**Mitochondrial brown fat uncoupling protein 1 (Ucp1) in Mus musculus**

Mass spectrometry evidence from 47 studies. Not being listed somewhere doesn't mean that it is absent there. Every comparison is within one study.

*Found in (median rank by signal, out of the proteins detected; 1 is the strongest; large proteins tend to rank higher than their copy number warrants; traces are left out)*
adipose tissue  no. 22 of 6500 (1 study)
brown adipose tissue  no. 25 of 3800 (12 studies, middle half 18 to 70)
submandibular gland  no. 310 of 3900 (1 study)
aortic arch  no. 210 of 1700 (3 studies, 53 to 1100)
carotid artery  no. 110 of 300 (1 study)
aorta  no. 380 of 1900 (5 studies, 120 to 640)
back skin  no. 580 of 3600 (1 study)
thoracic aorta  no. 1200 of 4400 (2 studies, 72 to 2300)
kidney  no. 1400 of 4300 (9 studies, middle half 1300 to 3300)
quadriceps muscle  no. 1600 of 4000 (1 study)
neuroblastoma tumor  no. 2500 of 8200 (2 studies, 840 to 4100)
liver  no. 4800 of 11000 (1 study)
brain  no. 5300 of 11000 (1 study)

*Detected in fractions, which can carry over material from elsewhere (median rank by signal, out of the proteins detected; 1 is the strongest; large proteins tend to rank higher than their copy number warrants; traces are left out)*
brown adipose tissue, mitochondria  no. 15 of 1100 (7 studies, 5 to 32)
brown adipocytes, mitochondria  no. 72 of 3200 (1 study)
heart, integral membranes  no. 170 of 1100 (1 study)
skeletal muscle, integral membranes  no. 330 of 1100 (1 study)
kidney, integral membranes  no. 500 of 1700 (1 study)
heart, membranes  no. 1200 of 4900 (1 study)

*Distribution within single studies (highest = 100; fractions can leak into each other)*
brown adipose tissue mitochondria 100, heart mitochondria 1, kidney mitochondria 1, liver mitochondria 1
kidney 100, thymus 5
kidney 100, liver 29, brain 24

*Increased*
angiotensin II infusion vs saline — aorta segments of adult male Ldlr-/- mice — 2.3× (n=48)
high-fat diet vs regular chow diet, 6 months — aorta of Ldlr-deficient mice — 5× (n=4)
cold (6 °C) for 24 h vs thermoneutrality (30 °C) — crude mitochondrial fraction from brown adipose tissue of adult mice — 2.1× (n=3)
cold (6 °C) for 3 days vs thermoneutrality (30 °C) — crude mitochondrial fraction from brown adipose tissue of adult mice — 3.6× (n=3)
cold (6 °C) for 7 days vs thermoneutrality (30 °C) — crude mitochondrial fraction from brown adipose tissue of adult mice — 5.5× (n=3)
high-fat diet vs normal chow diet — interscapular brown adipose tissue of mice — 1.8× (n=4)
12 weeks high-fat diet vs chow diet, in wild type — brown adipose tissue of mice — 2.5× (n=4)
4 weeks vs 1 week of age — kidney of C57BL/6J mice — 3.5× (n=10)
cold (5 °C) vs thermoneutral (30 °C), 3 weeks — subcutaneous white adipose tissue of male C57BL/6J mice — 200× (n=5)
5% protein vs 20% protein diet, both high-carbohydrate, wild type — white adipose tissue of mice — 7.2× (n=4)

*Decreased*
germline Ucp1 knockout vs wild type — brown adipose tissue of adult mice — 18× (n=8)
inducible adipocyte-selective Ucp1 knockout vs Ucp1-floxed control — brown adipose tissue of adult mice — 3.8× (n=8)
Emc3 knockout vs floxed control — brown adipose tissue of mice — 2.3× (n=3)

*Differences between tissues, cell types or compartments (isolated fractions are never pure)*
heart vs brown adipose tissue — Mus musculus mitochondria — 93× lower (n=5)
kidney vs brain — Mus musculus — 4.1× higher (n=2)
liver vs heart — Mus musculus mitochondria — 1.6× lower (n=5)
lung vs kidney — Mus musculus — quantified only in kidney (n=3)